Homo sapiens MOGAT2 2-acylglycerol O-acyltransferase 2

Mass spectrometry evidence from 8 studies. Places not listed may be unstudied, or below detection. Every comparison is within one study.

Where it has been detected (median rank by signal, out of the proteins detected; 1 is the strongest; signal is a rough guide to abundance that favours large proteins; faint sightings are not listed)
jejunal enterocytes — rank 270 of 6200 (1 study)
jejunal mucosa — rank 540 of 6400 (1 study)
ileum — rank 1200 of 3500 (1 study)
duodenum — rank 930 of 1500 (1 study)
intestinal organoid monolayers (Homo sapiens with microbial community) — rank 2100 of 6300 (1 study)
colon — rank 2600 of 4400 (1 study)
intestinal epithelial cell monolayers — rank 3400 of 5500 (1 study)
colon goblet cells — rank 4200 of 6800 (1 study)
colon organoids — rank 5000 of 7400 (1 study)

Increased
differentiated epithelial cells of human colon organoids grown in vitro vs stem cells of human colon organoids grown in vitro | differentiated cells vs stem cells | 3.1x (n=3)
human jejunal enteroids derived from adult stem cells | basal-out suspension culture vs Matrigel culture, both in differentiation medium for 6 days | 21x (n=4)
human jejunal enteroids derived from adult stem cells | apical-out suspension culture vs Matrigel culture, both in differentiation medium for 6 days | 46x (n=4)

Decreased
extracellular vesicles isolated from the interstitium of human colon tissue | colon tumour vs non-tumour mucosa | 4.3x (n=10)
colon tissue from colorectal cancer patients | colorectal cancer tumor vs adjacent normal tissue | 3.1x (n=45)
ileal biopsies from patients with Crohn's disease | ulcer edge vs paired non-involved tissue | 2.2x (n=8)